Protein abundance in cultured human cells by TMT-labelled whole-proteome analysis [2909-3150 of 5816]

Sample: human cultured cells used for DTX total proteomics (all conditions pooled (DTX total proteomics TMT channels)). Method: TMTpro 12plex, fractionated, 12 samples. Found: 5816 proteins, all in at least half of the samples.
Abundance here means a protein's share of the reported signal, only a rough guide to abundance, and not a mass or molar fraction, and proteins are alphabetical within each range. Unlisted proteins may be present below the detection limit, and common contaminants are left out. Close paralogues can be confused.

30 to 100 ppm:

| Gene name | Protein id | Name |
| --- | --- | --- |
| ABI2 | Q9NYB9 | Abl interactor 2 |
| ACOT13 | Q9NPJ3 | Acyl-coenzyme A thioesterase 13 |
| ADISSP | Q9GZN8 | Adipose-secreted signaling protein |
| AGO2 | Q9UKV8 | Protein argonaute-2 |
| AKR7A2 | O43488 | Aflatoxin B1 aldehyde reductase member 2 |
| ALDH1L2 | Q3SY69 | Mitochondrial 10-formyltetrahydrofolate dehydrogenase |
| ALDOC | P09972 | Fructose-bisphosphate aldolase C |
| ALG13 | Q9NP73 | UDP-N-acetylglucosamine transferase subunit ALG13 |
| AMFR | Q9UKV5 | E3 ubiquitin-protein ligase AMFR |
| ANK3 | Q12955 | Ankyrin-3 |
| ANKRD28 | O15084 | Serine/threonine-protein phosphatase 6 regulatory ankyrin repeat subunit A |
| AP2S1 | P53680 | AP-2 complex subunit sigma |
| ARFGAP3 | Q9NP61 | ADP-ribosylation factor GTPase-activating protein 3 |
| ARFGEF2 | Q9Y6D5 | Brefeldin A-inhibited guanine nucleotide-exchange protein 2 |
| ARHGEF1 | Q92888 | Rho guanine nucleotide exchange factor 1 |
| ARIH2 | O95376 | E3 ubiquitin-protein ligase ARIH2 |
| ARPC5L | Q9BPX5 | Actin-related protein 2/3 complex subunit 5-like protein |
| ARRB2 | P32121 | Beta-arrestin-2 |
| ASPSCR1 | Q9BZE9 | Tether containing UBX domain for GLUT4 |
| ATG9A | Q7Z3C6 | Autophagy-related protein 9A |
| ATOX1 | O00244 | Copper transport protein ATOX1 |
| ATP6AP1 | Q15904 | V-type proton ATPase subunit S1 |
| BANF1 | O75531 | Barrier-to-autointegration factor |
| BCOR | Q6W2J9 | BCL-6 corepressor |
| BNIP1 | Q12981 | Vesicle transport protein SEC20 |
| BUB1B | O60566 | Mitotic checkpoint serine/threonine-protein kinase BUB1 beta |
| BUD31 | P41223 | Protein BUD31 homolog |
| C2orf49 | Q9BVC5 | Ashwin |
| CALM3/CALM2/CALM1 | P0DP25 | Calmodulin-3 |
| CAPNS1 | P04632 | Calpain small subunit 1 |
| CARHSP1 | Q9Y2V2 | Calcium-regulated heat-stable protein 1 |
| CASP7 | P55210 | Caspase-7 |
| CBX8 | Q9HC52 | Chromobox protein homolog 8 |
| CCDC25 | Q86WR0 | Coiled-coil domain-containing protein 25 |
| CCNT1 | O60563 | Cyclin-T1 |
| CD151 | P48509 | CD151 antigen |
| CD81 | P60033 | CD81 antigen |
| CDKN2AIP | Q9NXV6 | CDKN2A-interacting protein |
| CERT1 | Q9Y5P4 | Ceramide transfer protein |
| CGGBP1 | Q9UFW8 | CGG triplet repeat-binding protein 1 |
| CHLSN | Q9BRJ6 | Protein cholesin |
| CHMP3 | Q9Y3E7 | Charged multivesicular body protein 3 |
| CLIP1 | P30622 | CAP-Gly domain-containing linker protein 1 |
| CNN2 | Q99439 | Calponin-2 |
| COG6 | Q9Y2V7 | Conserved oligomeric Golgi complex subunit 6 |
| CRYZL1 | O95825 | Quinone oxidoreductase-like protein 1 |
| CTNNAL1 | Q9UBT7 | Alpha-catulin |
| CTSL/CTSL3P | P07711 | Procathepsin L |
| CWC22 | Q9HCG8 | Pre-mRNA-splicing factor CWC22 homolog |
| CWC25 | Q9NXE8 | Pre-mRNA-splicing factor CWC25 homolog |
| CWF19L2 | Q2TBE0 | CWF19-like protein 2 |
| DCAKD | Q8WVC6 | Dephospho-CoA kinase domain-containing protein |
| DHPS | P49366 | Deoxyhypusine synthase |
| DHTKD1 | Q96HY7 | 2-oxoadipate dehydrogenase complex component E1 |
| DICER1 | Q9UPY3 | Endoribonuclease Dicer |
| DNAJC1 | Q96KC8 | DnaJ homolog subfamily C member 1 |
| DST | Q03001 | Dystonin |
| DTL | Q9NZJ0 | Denticleless protein homolog |
| EBP | Q15125 | 3-beta-hydroxysteroid-Delta(8),Delta(7)-isomerase |
| ENDOG | Q14249 | Endonuclease G, mitochondrial |
| EXOC5 | O00471 | Exocyst complex component 5 |
| EXOC8 | Q8IYI6 | Exocyst complex component 8 |
| FAIM | Q9NVQ4 | Fas apoptotic inhibitory molecule 1 |
| FAM32A | Q9Y421 | Protein FAM32A |
| FBLL1 | A6NHQ2 | RNA 2'-O-methyltransferase FBLL1 |
| FECH | P22830 | Ferrochelatase, mitochondrial |
| FKBP14 | Q9NWM8 | Peptidyl-prolyl cis-trans isomerase FKBP14 |
| FUNDC2 | Q9BWH2 | FUN14 domain-containing protein 2 |
| FYTTD1 | Q96QD9 | UAP56-interacting factor |
| GATC | O43716 | Glutamyl-tRNA(Gln) amidotransferase subunit C, mitochondrial |
| GEMIN8 | Q9NWZ8 | Gem-associated protein 8 |
| GGA1 | Q9UJY5 | ADP-ribosylation factor-binding protein GGA1 |
| GJA1 | P17302 | Gap junction alpha-1 protein |
| GK/GK3 | P32189 | Glycerol kinase |
| GLB1 | P16278 | Beta-galactosidase |
| GMPPB | Q9Y5P6 | Mannose-1-phosphate guanylyltransferase catalytic subunit beta |
| GMPR2 | Q9P2T1 | GMP reductase 2 |
| GNG5 | P63218 | Guanine nucleotide-binding protein G(I)/G(S)/G(O) subunit gamma-5 |
| GNPNAT1 | Q96EK6 | Glucosamine 6-phosphate N-acetyltransferase |
| GOLGA4 | Q13439 | Golgin subfamily A member 4 |
| GPATCH8 | Q9UKJ3 | G patch domain-containing protein 8 |
| GPT2 | Q8TD30 | Alanine aminotransferase 2 |
| GRK2 | P25098 | Beta-adrenergic receptor kinase 1 |
| GTF2H2C/GTF2H2 | Q6P1K8 | General transcription factor IIH subunit 2-like protein |
| GTPBP10 | A4D1E9 | GTP-binding protein 10 |
| GYG1 | P46976 | Glycogenin-1 |
| H2AC21 | Q8IUE6 | Histone H2A type 2-B |
| H3-3A | P84243 | Histone H3.3 |
| HAUS7 | Q99871 | HAUS augmin-like complex subunit 7 |
| HECTD3 | Q5T447 | E3 ubiquitin-protein ligase HECTD3 |
| HELZ | P42694 | Probable helicase with zinc finger domain |
| HERC2 | O95714 | E3 ubiquitin-protein ligase HERC2 |
| HS2ST1 | Q7LGA3 | Heparan sulfate 2-O-sulfotransferase 1 |
| HSP90AB2P | Q58FF8 | Putative heat shock protein HSP 90-beta 2 |
| ILVBL | A1L0T0 | 2-hydroxyacyl-CoA lyase 2 |
| INTS4 | Q96HW7 | Integrator complex subunit 4 |
| ISCA2 | Q86U28 | Iron-sulfur cluster assembly 2 homolog, mitochondrial |
| IVD | P26440 | Isovaleryl-CoA dehydrogenase, mitochondrial |
| JUN | P05412 | Transcription factor Jun |
| KATNA1 | O75449 | Katanin p60 ATPase-containing subunit A1 |
| KDM3A | Q9Y4C1 | Lysine-specific demethylase 3A |
| KIF21A | Q7Z4S6 | Kinesin-like protein KIF21A |
| KIF3A | Q9Y496 | Kinesin-like protein KIF3A |
| KIFC1 | Q9BW19 | Kinesin-like protein KIFC1 |
| KLC2 | Q9H0B6 | Kinesin light chain 2 |
| KLHDC4 | Q8TBB5 | Kelch domain-containing protein 4 |
| KRT18 | P05783 | Keratin, type I cytoskeletal 18 |
| LAMTOR2 | Q9Y2Q5 | Ragulator complex protein LAMTOR2 |
| LGMN | Q99538 | Legumain |
| LIMD1 | Q9UGP4 | LIM domain-containing protein 1 |
| LIN7C | Q9NUP9 | Protein lin-7 homolog C |
| LMO7 | Q8WWI1 | LIM domain only protein 7 |
| LNPK | Q9C0E8 | Endoplasmic reticulum junction formation protein lunapark |
| LSM2 | Q9Y333 | U6 snRNA-associated Sm-like protein LSm2 |
| LUC7L | Q9NQ29 | Putative RNA-binding protein Luc7-like 1 |
| LYPLA2 | O95372 | Acyl-protein thioesterase 2 |
| LYRM7 | Q5U5X0 | Complex III assembly factor LYRM7 |
| MACROD1 | Q9BQ69 | ADP-ribose glycohydrolase MACROD1 |
| MAEA | Q7L5Y9 | E3 ubiquitin-protein transferase MAEA |
| MAP2K6 | P52564 | Dual specificity mitogen-activated protein kinase kinase 6 |
| MAP3K20 | Q9NYL2 | Mitogen-activated protein kinase kinase kinase 20 |
| MAPK1IP1L | Q8NDC0 | MAPK-interacting and spindle-stabilizing protein-like |
| MCM3AP | O60318 | Germinal-center associated nuclear protein |
| MED14 | O60244 | Mediator of RNA polymerase II transcription subunit 14 |
| MED24 | O75448 | Mediator of RNA polymerase II transcription subunit 24 |
| MED27 | Q6P2C8 | Mediator of RNA polymerase II transcription subunit 27 |
| MED4 | Q9NPJ6 | Mediator of RNA polymerase II transcription subunit 4 |
| MFN2 | O95140 | Mitofusin-2 |
| MGME1 | Q9BQP7 | Mitochondrial genome maintenance exonuclease 1 |
| MGST3 | O14880 | Glutathione S-transferase 3, mitochondrial |
| MICOS10 | Q5TGZ0 | MICOS complex subunit MIC10 |
| MIS18A | Q9NYP9 | Protein Mis18-alpha |
| MLST8 | Q9BVC4 | Target of rapamycin complex subunit LST8 |
| MOB1B | Q7L9L4 | MOB kinase activator 1B |
| MPHOSPH8 | Q99549 | M-phase phosphoprotein 8 |
| MRPL24 | Q96A35 | Large ribosomal subunit protein uL24m |
| NCAPH2 | Q6IBW4 | Condensin-2 complex subunit H2 |
| NCOR1 | O75376 | Nuclear receptor corepressor 1 |
| NDRG1 | Q92597 | Protein NDRG1 |
| NDRG3 | Q9UGV2 | Protein NDRG3 |
| NDUFA5 | Q16718 | NADH dehydrogenase [ubiquinone] 1 alpha subcomplex subunit 5 |
| NDUFA6 | P56556 | NADH dehydrogenase [ubiquinone] 1 alpha subcomplex subunit 6 |
| NDUFS5 | O43920 | NADH dehydrogenase [ubiquinone] iron-sulfur protein 5 |
| NIPSNAP3A | Q9UFN0 | Protein NipSnap homolog 3A |
| NOP10 | Q9NPE3 | H/ACA ribonucleoprotein complex subunit 3 |
| NQO2 | P16083 | Ribosyldihydronicotinamide dehydrogenase [quinone] |
| NSMCE3 | Q96MG7 | Non-structural maintenance of chromosomes element 3 homolog |
| NSUN5 | Q96P11 | 28S rRNA (cytosine-C(5))-methyltransferase |
| NUDCD3 | Q8IVD9 | NudC domain-containing protein 3 |
| NUDT1 | P36639 | Oxidized purine nucleoside triphosphate hydrolase |
| NUDT9 | Q9BW91 | ADP-ribose pyrophosphatase, mitochondrial |
| NUP42 | O15504 | Nucleoporin NUP42 |
| OSTF1 | Q92882 | Osteoclast-stimulating factor 1 |
| PAIP2 | Q9BPZ3 | Polyadenylate-binding protein-interacting protein 2 |
| PANK4 | Q9NVE7 | 4'-phosphopantetheine phosphatase |
| PBDC1 | Q9BVG4 | Protein PBDC1 |
| PDCD2L | Q9BRP1 | Programmed cell death protein 2-like |
| PDCD6 | O75340 | Programmed cell death protein 6 |
| PEX3 | P56589 | Peroxisomal biogenesis factor 3 |
| PHF10 | Q8WUB8 | PHD finger protein 10 |
| PNPO | Q9NVS9 | Pyridoxine-5'-phosphate oxidase |
| POLR1D | P0DPB6 | DNA-directed RNA polymerases I and III subunit RPAC2 |
| POLR3F | Q9H1D9 | DNA-directed RNA polymerase III subunit RPC6 |
| POP4 | O95707 | Ribonuclease P protein subunit p29 |
| PPP1R9B | Q96SB3 | Neurabin-2 |
| PRDX5 | P30044 | Peroxiredoxin-5, mitochondrial |
| PRKCA | P17252 | Protein kinase C alpha type |
| PRPF18 | Q99633 | Pre-mRNA-splicing factor 18 |
| PSME4 | Q14997 | Proteasome activator complex subunit 4 |
| PTDSS2 | Q9BVG9 | Phosphatidylserine synthase 2 |
| PTP4A2 | Q12974 | Protein tyrosine phosphatase type IVA 2 |
| QRSL1 | Q9H0R6 | Glutamyl-tRNA(Gln) amidotransferase subunit A, mitochondrial |
| QSOX2 | Q6ZRP7 | Sulfhydryl oxidase 2 |
| R3HDM1 | Q15032 | R3H domain-containing protein 1 |
| RABGGTA | Q92696 | Geranylgeranyl transferase type-2 subunit alpha |
| RABGGTB | P53611 | Geranylgeranyl transferase type-2 subunit beta |
| RARS2 | Q5T160 | Probable arginine--tRNA ligase, mitochondrial |
| RB1 | P06400 | Retinoblastoma-associated protein |
| RBMXL1 | Q96E39 | RNA binding motif protein, X-linked-like-1 |
| RFT1 | Q96AA3 | Man(5)GlcNAc(2)-PP-dolichol translocation protein RFT1 |
| RGPD5 | Q99666 | RANBP2-like and GRIP domain-containing protein 5/6 |
| RIC8A | Q9NPQ8 | Chaperone Ric-8A |
| RLIM | Q9NVW2 | E3 ubiquitin-protein ligase RLIM |
| RNF214 | Q8ND24 | RING finger protein 214 |
| RPAP2 | Q8IXW5 | Putative RNA polymerase II subunit B1 CTD phosphatase RPAP2 |
| RPP38 | P78345 | Ribonuclease P protein subunit p38 |
| RPS6KA1 | Q15418 | Ribosomal protein S6 kinase alpha-1 |
| RSL24D1 | Q9UHA3 | Probable ribosome biogenesis protein RLP24 |
| RSU1 | Q15404 | Ras suppressor protein 1 |
| RTN3 | O95197 | Reticulon-3 |
| SBNO1 | A3KN83 | Protein strawberry notch homolog 1 |
| SCAF1 | Q9H7N4 | Splicing factor, arginine/serine-rich 19 |
| SCARB1 | Q8WTV0 | Scavenger receptor class B member 1 |
| SDF2L1 | Q9HCN8 | Stromal cell-derived factor 2-like protein 1 |
| SEC24B | O95487 | Protein transport protein Sec24B |
| SEPTIN6 | Q14141 | Septin-6 |
| SEPTIN8 | Q92599 | Septin-8 |
| SLC25A4 | P12235 | ADP/ATP translocase 1 |
| SLC44A1 | Q8WWI5 | Choline transporter-like protein 1 |
| SMAP1 | Q8IYB5 | Stromal membrane-associated protein 1 |
| SMG8 | Q8ND04 | Nonsense-mediated mRNA decay factor SMG8 |
| SNAP47 | Q5SQN1 | Synaptosomal-associated protein 47 |
| SNF8 | Q96H20 | Vacuolar-sorting protein SNF8 |
| SNX4 | O95219 | Sorting nexin-4 |
| SORT1 | Q99523 | Sortilin |
| SPCS3 | P61009 | Signal peptidase complex subunit 3 |
| SPTLC2 | O15270 | Serine palmitoyltransferase 2 |
| SRBD1 | Q8N5C6 | S1 RNA-binding domain-containing protein 1 |
| STAM | Q92783 | Signal transducing adapter molecule 1 |
| STRN3 | Q13033 | Striatin-3 |
| STX4 | Q12846 | Syntaxin-4 |
| SYNE2 | Q8WXH0 | Nesprin-2 |
| SYNGR2 | O43760 | Synaptogyrin-2 |
| TFAP4 | Q01664 | Transcription factor AP-4 |
| THADA | Q6YHU6 | tRNA (32-2'-O)-methyltransferase regulator THADA |
| THUMPD3 | Q9BV44 | tRNA (guanine(6)-N(2))-methyltransferase THUMP3 |
| TLCD3A | Q8TBR7 | TLC domain-containing protein 3A |
| TMED5 | Q9Y3A6 | Transmembrane emp24 domain-containing protein 5 |
| TMEM30A | Q9NV96 | Cell cycle control protein 50A |
| TNPO2 | O14787 | Transportin-2 |
| TRIM4 | Q9C037 | E3 ubiquitin-protein ligase TRIM4 |
| TSPO | P30536 | Translocator protein |
| TST | Q16762 | Thiosulfate sulfurtransferase |
| TTC33 | Q6PID6 | Tetratricopeptide repeat protein 33 |
| TTC9C | Q8N5M4 | Tetratricopeptide repeat protein 9C |
| TUBB2B | Q9BVA1 | Tubulin beta-2B chain |
| UBE2V2 | Q15819 | Ubiquitin-conjugating enzyme E2 variant 2 |
| UBE3A | Q05086 | Ubiquitin-protein ligase E3A |
| UBL5 | Q9BZL1 | Ubiquitin-like protein 5 |
| UIMC1 | Q96RL1 | BRCA1-A complex subunit RAP80 |
| UTP23 | Q9BRU9 | rRNA-processing protein UTP23 homolog |
| UTP3 | Q9NQZ2 | Something about silencing protein 10 |
| VAC14 | Q08AM6 | Protein VAC14 homolog |
| VPS18 | Q9P253 | Vacuolar protein sorting-associated protein 18 homolog |
| VPS52 | Q8N1B4 | Vacuolar protein sorting-associated protein 52 homolog |
| VPS72 | Q15906 | Vacuolar protein sorting-associated protein 72 homolog |
| WASF1 | Q92558 | Actin-binding protein WASF1 |
| WASF2 | Q9Y6W5 | Actin-binding protein WASF2 |
| WIPI2 | Q9Y4P8 | WD repeat domain phosphoinositide-interacting protein 2 |
| YAP1 | P46937 | Transcriptional coactivator YAP1 |
| ZNF687 | Q8N1G0 | Zinc finger protein 687 |
| ZNF830 | Q96NB3 | Zinc finger protein 830 |